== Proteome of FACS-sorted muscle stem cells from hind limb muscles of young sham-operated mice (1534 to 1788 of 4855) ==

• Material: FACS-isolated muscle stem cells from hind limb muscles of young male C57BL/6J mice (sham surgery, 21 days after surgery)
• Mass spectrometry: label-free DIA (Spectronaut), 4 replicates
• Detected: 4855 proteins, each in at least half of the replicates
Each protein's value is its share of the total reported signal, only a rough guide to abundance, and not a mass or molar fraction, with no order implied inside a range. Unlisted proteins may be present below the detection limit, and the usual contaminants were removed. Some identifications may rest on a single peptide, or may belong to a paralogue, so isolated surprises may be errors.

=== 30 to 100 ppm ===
Acads (Short-chain specific acyl-CoA dehydrogenase, mitochondrial) [Q07417]; Acbd3 (Golgi resident protein GCP60) [Q8BMP6]; Acp6 (Lysophosphatidic acid phosphatase type 6) [Q8BP40]; Actr1a (Alpha-centractin) [P61164]; Acyp2 (Acylphosphatase-2) [P56375]; Adprh (ADP-ribosylhydrolase ARH1) [P54923]; Adsl (Adenylosuccinate lyase) [P54822]; Afg3l2 (Mitochondrial inner membrane m-AAA protease component AFG3L2) [Q8JZQ2]; Aip (AH receptor-interacting protein) [O08915]; Aldh7a1 (Alpha-aminoadipic semialdehyde dehydrogenase) [Q9DBF1]; Aldh9a1 (4-trimethylaminobutyraldehyde dehydrogenase) [Q9JLJ2]; Amph (Amphiphysin) [Q7TQF7]; Ap1m1 (AP-1 complex subunit mu-1) [P35585]; Ap3b1 (AP-3 complex subunit beta-1) [Q9Z1T1]; Apeh (Acylamino-acid-releasing enzyme) [Q8R146]; Apoe (Apolipoprotein E) [P08226].
Arglu1 (Arginine and glutamate-rich protein 1) [Q3UL36]; Arhgap24 (Rho GTPase-activating protein 24) [Q8C4V1]; Arrb1 (Beta-arrestin-1) [Q8BWG8]; Atp6v1a (V-type proton ATPase catalytic subunit A) [P50516]; Auh (Methylglutaconyl-CoA hydratase, mitochondrial) [Q9JLZ3]; Bag3 (BAG family molecular chaperone regulator 3) [Q9JLV1]; Bag5 (BAG family molecular chaperone regulator 5) [Q8CI32]; Bax (Apoptosis regulator BAX) [Q07813]; Bola2 (BolA-like protein 2) [Q8BGS2]; Bphl (Serine hydrolase BPHL) [Q8R164]; Bpnt1 (3'(2'),5'-bisphosphate nucleotidase 1) [Q9Z0S1]; Bpnt2 (Golgi-resident adenosine 3',5'-bisphosphate 3'-phosphatase) [Q80V26]; Btf3 (Transcription factor BTF3) [Q64152]; Bzw1 (eIF5-mimic protein 2) [Q9CQC6]; Cad (Multifunctional protein CAD) [B2RQC6]; Carhsp1 (Calcium-regulated heat stable protein 1) [Q9CR86].
Cat (Catalase) [P24270]; Ccdc47 (PAT complex subunit CCDC47) [Q9D024]; Ccdc93 (Coiled-coil domain-containing protein 93) [Q7TQK5]; Cd2ap (CD2-associated protein) [Q9JLQ0]; Cds2 (Phosphatidate cytidylyltransferase 2) [Q99L43]; Cdv3 (Protein CDV3) [Q4VAA2]; Celf1 (CUGBP Elav-like family member 1) [P28659]; Chchd4 (Mitochondrial intermembrane space import and assembly protein 40) [Q8VEA4]; Cherp (Calcium homeostasis endoplasmic reticulum protein) [Q8CGZ0]; Chmp1b1 (Charged multivesicular body protein 1B1) [Q99LU0]; Clasrp (CLK4-associating serine/arginine rich protein) [Q8CFC7]; Cldn1 (Claudin-1) [O88551]; Clta (Clathrin light chain A) [O08585]; Cmas (N-acylneuraminate cytidylyltransferase) [Q99KK2]; Cnp (2',3'-cyclic-nucleotide 3'-phosphodiesterase) [P16330]; Cope (Coatomer subunit epsilon) [O89079].
Cops6 (COP9 signalosome complex subunit 6) [O88545]; Cotl1 (Coactosin-like protein) [Q9CQI6]; Cox7a2 (Cytochrome c oxidase subunit 7A2, mitochondrial) [P48771]; Cpped1 (Serine/threonine-protein phosphatase CPPED1) [Q8BFS6]; Cpt1a (Carnitine O-palmitoyltransferase 1, liver isoform) [P97742]; Cpt2 (Carnitine O-palmitoyltransferase 2, mitochondrial) [P52825]; Crat (Carnitine O-acetyltransferase) [P47934]; Cryz (Quinone oxidoreductase) [P47199]; Csde1 (Cold shock domain-containing protein E1) [Q91W50]; Csrp2 (Cysteine and glycine-rich protein 2) [P97314]; Ctbp2 (C-terminal-binding protein 2) [P56546]; Ctcf (Transcriptional repressor CTCF) [Q61164]; Ctsc (Dipeptidyl peptidase 1) [P97821]; Cwf19l1 (CWF19-like protein 1) [Q8CI33]; Cyria (CYFIP-related Rac1 interactor A) [Q8BHZ0]; Czib (CXXC motif containing zinc binding protein) [Q8BHG2].
Dbnl (Drebrin-like protein) [Q62418]; Dcakd (Dephospho-CoA kinase domain-containing protein) [Q8BHC4]; Dctn1 (Dynactin subunit 1) [O08788]; Denr (Density-regulated protein) [Q9CQJ6]; Derl1 (Derlin-1) [Q99J56]; Dhrs1 (Dehydrogenase/reductase SDR family member 1) [Q99L04]; Dis3 (Exosome complex exonuclease RRP44) [Q9CSH3]; Dnaja1 (DnaJ homolog subfamily A member 1) [P63037]; Dnaja2 (DnaJ homolog subfamily A member 2) [Q9QYJ0]; Dnajc10 (DnaJ homolog subfamily C member 10) [Q9DC23]; Dpp3 (Dipeptidyl peptidase 3) [Q99KK7]; Ebf3 (Transcription factor COE3) [O08791]; Ebna1bp2 (Probable rRNA-processing protein EBP2) [Q9D903]; Ecpas (Proteasome adapter and scaffold protein ECM29) [Q6PDI5]; Eif2s3x (Eukaryotic translation initiation factor 2 subunit 3, X-linked) [Q9Z0N1]; Eif4e (Eukaryotic translation initiation factor 4E) [P63073].
Eif5 (Eukaryotic translation initiation factor 5) [P59325]; Emc1 (ER membrane protein complex subunit 1) [Q8C7X2]; Eml1 (Echinoderm microtubule-associated protein-like 1) [Q05BC3]; Eri3 (ERI1 exoribonuclease 3) [Q8C460]; Erlin1 (Erlin-1) [Q91X78]; Exosc9 (Exosome complex component RRP45) [Q9JHI7]; Faf2 (FAS-associated factor 2) [Q3TDN2]; Fah (Fumarylacetoacetase) [P35505]; FAM120A (Constitutive coactivator of PPAR-gamma-like protein 1) [Q6A0A9]; Farsa (Phenylalanine--tRNA ligase alpha subunit) [Q8C0C7]; Flot1 (Flotillin-1) [O08917]; Fxr1 (RNA-binding protein FXR1) [Q61584]; G6pdx (Glucose-6-phosphate 1-dehydrogenase X) [Q00612]; Gak (Cyclin-G-associated kinase) [Q99KY4]; Galk1 (Galactokinase) [Q9R0N0]; Gart (Trifunctional purine biosynthetic protein adenosine-3) [Q64737].
Gatad2b (Transcriptional repressor p66-beta) [Q8VHR5]; Gbp2 (Guanylate-binding protein 2) [Q9Z0E6]; Get3 (ATPase GET3) [O54984]; Gfm2 (Ribosome-releasing factor 2, mitochondrial) [Q8R2Q4]; Gpr108 (Protein GPR108) [Q91WD0]; Gpx1 (Glutathione peroxidase 1) [P11352]; Hip1 (Huntingtin-interacting protein 1) [Q8VD75]; Hist1h2af/H2ac12 (Histone H2A type 1-F) [Q8CGP5]; Hkdc1 (Hexokinase HKDC1) [Q91W97]; Hnrnph2 (Heterogeneous nuclear ribonucleoprotein H2) [P70333]; Hsd17b4 (Peroxisomal multifunctional enzyme type 2) [P51660]; Hspa4l (Heat shock 70 kDa protein 4L) [P48722]; Ik (Protein Red) [Q9Z1M8]; Ipo7 (Importin-7) [Q9EPL8]; Irf2bp2 (Interferon regulatory factor 2-binding protein 2) [E9Q1P8]; Irf2bpl (Probable E3 ubiquitin-protein ligase IRF2BPL) [Q8K3X4].
Ist1 (IST1 homolog) [Q9CX00]; Kcnj8 (ATP-sensitive inward rectifier potassium channel 8) [P97794]; Kdm5a (Lysine-specific demethylase 5A) [Q3UXZ9]; Kgd4 (Alpha-ketoglutarate dehydrogenase component 4) [Q9CQX8]; Ktn1 (Kinectin) [Q61595]; Larp7 (La-related protein 7) [Q05CL8]; Lima1 (LIM domain and actin-binding protein 1) [Q9ERG0]; Limd1 (LIM domain-containing protein 1) [Q9QXD8]; Lnpep (Leucyl-cystinyl aminopeptidase) [Q8C129]; Lsm2 (U6 snRNA-associated Sm-like protein LSm2) [O35900]; Luc7l (Putative RNA-binding protein Luc7-like 1) [Q9CYI4]; Lyz1 (Lysozyme C-1) [P17897]; Mafg (Transcription factor MafG) [O54790]; Map2k1 (Dual specificity mitogen-activated protein kinase kinase 1) [P31938]; Mccc1 (Methylcrotonoyl-CoA carboxylase subunit alpha, mitochondrial) [Q99MR8]; Mccc2 (Methylcrotonoyl-CoA carboxylase beta chain, mitochondrial) [Q3ULD5].
Mgst1 (Microsomal glutathione S-transferase 1) [Q91VS7]; Mical1 ([F-actin]-monooxygenase MICAL1) [Q8VDP3]; Mink1 (Misshapen-like kinase 1) [Q9JM52]; Mmut (Methylmalonyl-CoA mutase, mitochondrial) [P16332]; Mob2 (MOB kinase activator 2) [Q8VI63]; Mpc2 (Mitochondrial pyruvate carrier 2) [Q9D023]; Mri1 (Methylthioribose-1-phosphate isomerase) [Q9CQT1]; Mrpl12 (Large ribosomal subunit protein bL12m) [Q9DB15]; Mthfd1l (Monofunctional C1-tetrahydrofolate synthase, mitochondrial) [Q3V3R1]; Mybpc2 (Myosin-binding protein C, fast-type) [Q5XKE0]; Mycbp2 (E3 ubiquitin-protein ligase MYCBP2) [Q7TPH6]; Mydgf (Myeloid-derived growth factor) [Q9CPT4]; Myl11 (Myosin regulatory light chain 11) [P97457]; Myom1 (Myomesin-1) [Q62234]; Nae1 (NEDD8-activating enzyme E1 regulatory subunit) [Q8VBW6]; Ndufb6 (NADH dehydrogenase [ubiquinone] 1 beta subcomplex subunit 6) [Q3UIU2].
Nenf (Neudesin) [Q9CQ45]; Npepl1 (Probable aminopeptidase NPEPL1) [Q6NSR8]; Nsdhl (Sterol-4-alpha-carboxylate 3-dehydrogenase, decarboxylating) [Q9R1J0]; Nsf (Vesicle-fusing ATPase) [P46460]; Nup133 (Nuclear pore complex protein Nup133) [Q8R0G9]; Nup54 (Nuclear pore complex protein Nup54) [Q8BTS4]; Nup88 (Nuclear pore complex protein Nup88) [Q8CEC0]; Nxf1 (Nuclear RNA export factor 1) [Q99JX7]; P03987 (Ig gamma-3 chain C region); Pak1ip1 (p21-activated protein kinase-interacting protein 1) [Q9DCE5]; Parp1 (Poly [ADP-ribose] polymerase 1) [P11103]; Pdcd6 (Programmed cell death protein 6) [P12815]; Pdgfrb (Platelet-derived growth factor receptor beta) [P05622]; Pdhx (Pyruvate dehydrogenase protein X component, mitochondrial) [Q8BKZ9]; Pdpr (Pyruvate dehydrogenase phosphatase regulatory subunit, mitochondrial) [Q7TSQ8]; Pfkl (ATP-dependent 6-phosphofructokinase, liver type) [P12382].
Phf2 (Lysine-specific demethylase PHF2) [Q9WTU0]; Pin1 (Peptidyl-prolyl cis-trans isomerase NIMA-interacting 1) [Q9QUR7]; Pitpna (Phosphatidylinositol transfer protein alpha isoform) [P53810]; Plgrkt (Plasminogen receptor (KT)) [Q9D3P8]; Pmp2 (Myelin P2 protein) [P24526]; Pnp (Purine nucleoside phosphorylase) [P23492]; Polr2a (DNA-directed RNA polymerase II subunit RPB1) [P08775]; Ppil1 (Peptidyl-prolyl cis-trans isomerase-like 1) [Q9D0W5]; Ppp3ca (Protein phosphatase 3 catalytic subunit alpha) [P63328]; Prpf3 (U4/U6 small nuclear ribonucleoprotein Prp3) [Q922U1]; Prpf4 (U4/U6 small nuclear ribonucleoprotein Prp4) [Q9DAW6]; Psmb2 (Proteasome subunit beta type-2) [Q9R1P3]; Psmc4 (26S proteasome regulatory subunit 6B) [P54775]; Ptbp2 (Polypyrimidine tract-binding protein 2) [Q91Z31]; Pter (N-acetyltaurine hydrolase) [Q60866]; Ptgr3 (Prostaglandin reductase-3) [Q8BGC4].
Ptpmt1 (Phosphatidylglycerophosphatase and protein-tyrosine phosphatase 1) [Q66GT5]; Ptpn11 (Tyrosine-protein phosphatase non-receptor type 11) [P35235]; Ptpra (Receptor-type tyrosine-protein phosphatase alpha) [P18052]; Pum3 (Pumilio homolog 3) [Q8BKS9]; Q91V76 (Ester hydrolase C11orf54 homolog); Qsox2 (Sulfhydryl oxidase 2) [Q3TMX7]; Rab8b (Ras-related protein Rab-8B) [P61028]; Rala (Ras-related protein Ral-A) [P63321]; Rcn3 (Reticulocalbin-3) [Q8BH97]; Rhot1 (Mitochondrial Rho GTPase 1) [Q8BG51]; Rock1 (Rho-associated protein kinase 1) [P70335]; Rpl29 (Large ribosomal subunit protein eL29) [P47915]; Rpl39 (Large ribosomal subunit protein eL39) [P62892]; Rprd1a (Regulation of nuclear pre-mRNA domain-containing protein 1A) [Q8VDS4]; Sccpdh (Saccharopine dehydrogenase-like oxidoreductase) [Q8R127]; Scfd1 (Sec1 family domain-containing protein 1) [Q8BRF7].
Scp2 (Sterol carrier protein 2) [P32020]; Sec23ip (SEC23-interacting protein) [Q6NZC7]; Sec61g (Protein transport protein Sec61 subunit gamma) [P60060]; Sec62 (Translocation protein SEC62) [Q8BU14]; Septin10 (Septin-10) [Q8C650]; Sf3b5 (Splicing factor 3B subunit 5) [Q923D4]; Sfxn1 (Sideroflexin-1) [Q99JR1]; Smg1 (Serine/threonine-protein kinase SMG1) [Q8BKX6]; Snrnp40 (U5 small nuclear ribonucleoprotein 40 kDa protein) [Q6PE01]; Snrpf (Small nuclear ribonucleoprotein F) [P62307]; Snrpg (Small nuclear ribonucleoprotein G) [P62309]; Snx5 (Sorting nexin-5) [Q9D8U8]; Sorbs1 (Sorbin and SH3 domain-containing protein 1) [Q62417]; Srp68 (Signal recognition particle subunit SRP68) [Q8BMA6]; Srrm1 (Serine/arginine repetitive matrix protein 1) [Q52KI8]; Srsf10 (Serine/arginine-rich splicing factor 10) [Q9R0U0].
Stat3 (Signal transducer and activator of transcription 3) [P42227]; Strap (Serine-threonine kinase receptor-associated protein) [Q9Z1Z2]; Stxbp1 (Syntaxin-binding protein 1) [O08599]; Supt5h (Transcription elongation factor SPT5) [O55201]; Syt5 (Synaptotagmin-5) [Q9R0N5]; Tbl1xr1 (F-box-like/WD repeat-containing protein TBL1XR1) [Q8BHJ5]; Tcerg1 (Transcription elongation regulator 1) [Q8CGF7]; Tead1 (Transcriptional enhancer factor TEF-1) [P30051]; Thoc1 (THO complex subunit 1) [Q8R3N6]; Tia1 (Cytotoxic granule associated RNA binding protein TIA1) [P52912]; Tial1 (Nucleolysin TIAR) [P70318]; Tm9sf2 (Transmembrane 9 superfamily member 2) [P58021]; Tm9sf3 (Transmembrane 9 superfamily member 3) [Q9ET30]; Tmco1 (Calcium load-activated calcium channel) [Q921L3]; Tmem33 (Transmembrane protein 33) [Q9CR67]; Tmx3 (Protein disulfide-isomerase TMX3) [Q8BXZ1].
Tnks1bp1 (182 kDa tankyrase-1-binding protein) [P58871]; Tnnc2 (Troponin C, skeletal muscle) [P20801]; Tnnt3 (Troponin T, fast skeletal muscle) [Q9QZ47]; Tpmt (Thiopurine S-methyltransferase) [O55060]; Tra2a (Transformer-2 protein homolog alpha) [Q6PFR5]; Trap1 (Heat shock protein 75 kDa, mitochondrial) [Q9CQN1]; Trim72 (Tripartite motif-containing protein 72) [Q1XH17]; Trir (Telomerase RNA component interacting RNase) [Q9D735]; Trnt1 (CCA tRNA nucleotidyltransferase 1, mitochondrial) [Q8K1J6]; Tsc22d1 (TSC22 domain family protein 1) [P62500]; Tsr2 (Pre-rRNA-processing protein TSR2 homolog) [Q8C8T8]; Tuba1c (Tubulin alpha-1C chain) [P68373]; Uap1 (UDP-N-acetylhexosamine pyrophosphorylase) [Q91YN5]; Ube2k (Ubiquitin-conjugating enzyme E2 K) [P61087]; Ublcp1 (Ubiquitin-like domain-containing CTD phosphatase 1) [Q8BGR9]; Ufc1 (Ubiquitin-fold modifier-conjugating enzyme 1) [Q9CR09].
Ufm1 (Ubiquitin-fold modifier 1) [P61961]; Upf1 (Regulator of nonsense transcripts 1) [Q9EPU0]; Uqcrq (Cytochrome b-c1 complex subunit 8) [Q9CQ69]; Vasp (Vasodilator-stimulated phosphoprotein) [P70460]; Xdh (Xanthine dehydrogenase/oxidase) [Q00519]; Xpo7 (Exportin-7) [Q9EPK7]; Xrn2 (5'-3' exoribonuclease 2) [Q9DBR1]; Ykt6 (Synaptobrevin homolog YKT6) [Q9CQW1]; Zbtb4 (Zinc finger and BTB domain-containing protein 4) [Q5F293]; Zfr (Zinc finger RNA-binding protein) [O88532]; Zhx2 (Zinc fingers and homeoboxes protein 2) [Q8C0C0]; Znf512 (Zinc finger protein 512) [Q69Z99]; Znf638 (Zinc finger protein 638) [Q61464]; Znf830 (Zinc finger protein 830) [Q8R1N0]; Zranb2 (Zinc finger Ran-binding domain-containing protein 2) [Q9R020].